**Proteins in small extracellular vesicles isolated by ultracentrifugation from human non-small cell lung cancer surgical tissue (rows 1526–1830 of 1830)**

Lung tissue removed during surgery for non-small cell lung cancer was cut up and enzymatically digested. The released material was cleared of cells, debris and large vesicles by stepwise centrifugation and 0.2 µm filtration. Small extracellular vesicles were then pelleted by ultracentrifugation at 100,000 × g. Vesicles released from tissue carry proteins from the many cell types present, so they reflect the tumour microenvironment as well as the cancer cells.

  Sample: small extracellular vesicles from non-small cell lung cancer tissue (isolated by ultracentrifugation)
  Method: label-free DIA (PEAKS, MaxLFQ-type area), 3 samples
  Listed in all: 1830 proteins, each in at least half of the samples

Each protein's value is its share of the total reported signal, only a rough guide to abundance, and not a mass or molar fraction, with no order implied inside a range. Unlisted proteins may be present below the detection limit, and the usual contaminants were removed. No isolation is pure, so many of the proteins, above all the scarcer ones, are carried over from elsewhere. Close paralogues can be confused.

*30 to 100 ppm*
  A0A1W2PS45 UDP-N-acetylglucosamine transporter
  A0A1W2PSA9 Hippocampus abundant transcript 1 protein
  A0A669KAZ6 Uncharacterized protein
  A0A669KBH8 Thioredoxin-related transmembrane protein 2
  ABHD14B
  ACP3
  AIDA
  AKR1B15 [annotated in: mitochondrion and cytoplasm]
  ALG14 [annotated in: endoplasmic reticulum]
  ANKRD22
  AP1B1
  APEH
  APH1A [annotated in: endoplasmic reticulum and Golgi]
  APOC3
  APOM [annotated in: secreted]
  ARF5
  ARPC1B [annotated in: cytoplasm and cytoskeleton]
  ATG9A [annotated in: preautophagosomal structure membrane and cytoplasmic vesicle]
  ATL3
  ATP11B [annotated in: recycling endosome membrane and early endosome]
  ATP13A4 [annotated in: early endosome membrane and late endosome membrane]
  ATP6AP2
  ATP6V1B1
  AUP1 [annotated in: endoplasmic reticulum and lipid droplet]
  B3GALT6 [annotated in: Golgi]
  B4GAT1 [annotated in: Golgi]
  BAIAP2
  BDH2 [annotated in: cytoplasm]
  BNIP1 [annotated in: endoplasmic reticulum and mitochondrion]
  BROX
  BSCL2
  C1GALT1 [annotated in: membrane]
  C1orf210 [annotated in: membrane and early endosome]
  CALHM5 [annotated in: membrane]
  CAMK2A
  CAMK2B [annotated in: cytoplasm and cytoskeleton]
  CAMK2D
  CAMK2G [annotated in: sarcoplasmic reticulum membrane]
  CAPG
  CCNYL1 [annotated in: cell membrane]
  CD3D [annotated in: cell membrane]
  CD46 [annotated in: cytoplasmic vesicle and secretory vesicle]
  CD68 [annotated in: cell membrane and endosome membrane]
  CD84 [annotated in: cell membrane]
  CDS1 [annotated in: endoplasmic reticulum]
  CLCN3 [annotated in: early endosome membrane and late endosome membrane]
  CLCN7
  CMTM4 [annotated in: membrane]
  CMTM6 [annotated in: cell membrane and early endosome membrane]
  CNEP1R1 [annotated in: nucleus and cytoplasm]
  COLGALT1
  CSRP1 [annotated in: nucleus]
  CTSE [annotated in: endosome]
  CTSL
  CXADR [annotated in: cell membrane and basolateral cell membrane]
  CYB561
  CYB5R1 [annotated in: membrane]
  CYC1 [annotated in: mitochondrion]
  CYRIB [annotated in: membrane and mitochondrion]
  DGAT1 [annotated in: endoplasmic reticulum]
  DHRSX [annotated in: lipid droplet and secreted]
  DNAJA1 [annotated in: membrane and cytoplasm]
  DNAJA2 [annotated in: membrane]
  DUOX1
  DYNLL2 [annotated in: cytoplasm and cytoskeleton]
  DYNLRB1 [annotated in: cytoplasm and cytoskeleton]
  EDEM1 [annotated in: endoplasmic reticulum]
  EIF3E
  EIF3L
  EMB [annotated in: cell membrane and synapse]
  EMC10 [annotated in: endoplasmic reticulum and secreted]
  ERLEC1
  ERO1A
  ESAM [annotated in: cell junction and adherens junction]
  ESYT1
  EVI2B [annotated in: membrane]
  FAM234A [annotated in: membrane]
  FAM8A1 [annotated in: membrane]
  FAS
  FCGR3B [annotated in: cell membrane and secreted]
  FKRP [annotated in: Golgi and secreted]
  GCA
  GET1 [annotated in: endoplasmic reticulum]
  GET1-SH3BGR
  GGH [annotated in: secreted and extracellular space]
  GJA1 [annotated in: cell membrane and cell junction]
  GM2A
  GNPDA1
  GPR39 [annotated in: cell membrane]
  GSR
  HEBP1
  HSD11B1
  HSP90AA4P [annotated in: cytoplasm]
  HSP90AB2P [annotated in: cytoplasm]
  HSPB6
  IFITM2 [annotated in: cell membrane and lysosome]
  IFITM3 [annotated in: cell membrane and late endosome membrane]
  IGHV3-23 [annotated in: secreted and cell membrane]
  IGHV3-7 [annotated in: secreted and cell membrane]
  IKBIP [annotated in: endoplasmic reticulum]
  IL1RAP [annotated in: cell membrane and secreted]
  IL6ST
  INPP5K
  LAIR1
  LAMTOR1
  LAP3
  LDAH
  LEMD3 [annotated in: nucleus]
  LIPH [annotated in: secreted and cell membrane]
  LMBRD1
  LMBRD2 [annotated in: cell membrane]
  LRRC57
  LRRC8A [annotated in: cell membrane and lysosome]
  LYPLA1
  MAN2A2
  MANEA [annotated in: Golgi]
  MFSD5
  MFSD8
  MIA3 [annotated in: endoplasmic reticulum]
  MICOS10 [annotated in: mitochondrion]
  MPEG1 [annotated in: cytoplasmic vesicle membrane and cytoplasmic vesicle]
  MRAS [annotated in: cell membrane]
  MS4A1 [annotated in: cell membrane]
  MSMO1 [annotated in: endoplasmic reticulum]
  MT-CO3 [annotated in: mitochondrion]
  MYLK
  NAPG [annotated in: membrane and Golgi]
  NAT14 [annotated in: membrane]
  NCALD
  NME3
  NUMB [annotated in: cell membrane and endosome membrane]
  NUTF2
  ORM1 [annotated in: secreted]
  ORM2 [annotated in: secreted]
  ORMDL3 [annotated in: endoplasmic reticulum]
  PACSIN3 [annotated in: cytoplasm and cell membrane]
  PAICS
  PALM [annotated in: cell membrane and cell projection]
  PCBP2
  PCBP3 [annotated in: cytoplasm]
  PDCD10
  PGM1
  PIGO [annotated in: endoplasmic reticulum]
  PLA2G4A [annotated in: cytoplasm and Golgi]
  PLCD1
  PNKD [annotated in: cell membrane and mitochondrion]
  PPP2CB
  PROCR [annotated in: membrane]
  PRSS8 [annotated in: cell membrane and secreted]
  PSME1
  PTPRE [annotated in: cell membrane and cytoplasm]
  RAB31 [annotated in: Golgi and early endosome]
  RAB3A
  RAB3C [annotated in: cell membrane]
  RAD23B [annotated in: nucleus and cytoplasm]
  RCN3
  RDH10 [annotated in: microsome membrane and endoplasmic reticulum]
  RHEB [annotated in: endomembrane system and lysosome]
  RHOF [annotated in: cell membrane and cytoplasm]
  RNF170 [annotated in: endoplasmic reticulum]
  ROR1 [annotated in: membrane and cell projection]
  RPL12 [annotated in: cytoplasm]
  RPL13AP3
  RPS17
  RPS24
  SCAMP2
  SDCBP2 [annotated in: cytoplasm and nucleus]
  SDR9C7 [annotated in: cytoplasm]
  SEC13 [annotated in: cytoplasmic vesicle and copii-coated vesicle membrane]
  SELENOF [annotated in: endoplasmic reticulum]
  SEPTIN9
  SERPINF1 [annotated in: secreted and melanosome]
  SGCG [annotated in: cell membrane and sarcolemma]
  SH3BGRL [annotated in: cytoplasm and cytosol]
  SIDT2
  SKP1
  SLC10A7
  SLC12A2 [annotated in: basolateral cell membrane]
  SLC12A9
  SLC19A3 [annotated in: membrane]
  SLC1A1 [annotated in: cell membrane and apical cell membrane]
  SLC25A20
  SLC35A3
  SLC40A1 [annotated in: cell membrane and basolateral cell membrane]
  SLC46A1 [annotated in: cell membrane and apical cell membrane]
  SLC50A1 [annotated in: Golgi and cell membrane]
  SLC6A14 [annotated in: membrane and apical cell membrane]
  SLC9A1 [annotated in: cell membrane and basolateral cell membrane]
  SLC9A6 [annotated in: endosome membrane and recycling endosome membrane]
  SLC9A9 [annotated in: late endosome membrane and early endosome membrane]
  SLCO2B1 [annotated in: cell membrane and basal cell membrane]
  SMIM7 [annotated in: membrane]
  SNAP91
  SPINT2
  SPTBN4 [annotated in: cytoplasm and cytoskeleton]
  STX8
  SVIP [annotated in: membrane and smooth endoplasmic reticulum membrane]
  TAX1BP3 [annotated in: cytoplasm and nucleus]
  TGFBR2 [annotated in: cell membrane and membrane raft]
  TLR2
  TMC5 [annotated in: membrane]
  TMEM101
  TMEM104 [annotated in: membrane]
  TMEM181
  TMEM219 [annotated in: cell membrane]
  TMEM231 [annotated in: cell projection and cilium membrane]
  TNS3 [annotated in: cell junction and focal adhesion]
  TPD52L2
  TTYH3 [annotated in: cell membrane]
  TUBB1 [annotated in: cytoplasm and cytoskeleton]
  TUBB6
  TUBB8 [annotated in: cytoplasm and cytoskeleton]
  TUBB8B [annotated in: cytoplasm and cytoskeleton]
  TXNDC12 [annotated in: endoplasmic reticulum]
  TXNIP [annotated in: cytoplasm and nucleus]
  UBE2N [annotated in: nucleus and cytoplasm]
  UGP2
  UQCR10 [annotated in: mitochondrion]
  UQCRB [annotated in: mitochondrion]
  UQCRQ [annotated in: mitochondrion]
  VARS1
  VSIG2 [annotated in: membrane]
  VTA1
  WFDC12 [annotated in: secreted]
  ZFPL1 [annotated in: Golgi]
  ZG16B

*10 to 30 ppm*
  A0A3B3ISV5 Leucine-rich repeat-containing protein 57
  ABRACL
  ACLY
  ADIRF
  AGT
  AP1S1
  API5
  ARPC5L
  ATP5MJ
  ATP6V1E1
  ATP6V1G1
  CD180
  CLN3
  CNDP2
  CORO1C
  CRB3
  CRYAB
  CSNK2A2
  DARS1
  DCN
  EFTUD2
  EIF3F
  GDPD1
  GGCX
  GHDC
  GNS
  GPX1
  GPX2
  GUSB
  H3BUX3 Uncharacterized protein
  IDH1
  ITLN2
  KIAA0040
  MBOAT2
  MPC2
  MT1G
  MZB1
  NAP1L1
  NDUFA5
  NDUFB5
  NINJ1
  PCYOX1L
  POR
  PRKACA
  PRKAG1
  PSMC3
  PTGES
  PTX3
  RAB12
  RAB20
  RAB32
  RAB6D
  RCN2
  RPL37A
  RPL37AP8
  RUVBL1
  SAR1A
  SCD
  SDC1
  SLC25A1
  SLC27A4
  SLC35A2
  SLC39A14
  SLC39A9
  SQLE
  SRP9
  SRSF8
  ST3GAL1
  STXBP6
  SYP
  TLR3
  TOMM5
  TXNL1
  UBE2D4
  VASP
  YKT6

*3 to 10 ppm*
  BLVRA
  SNRPE
  SQSTM1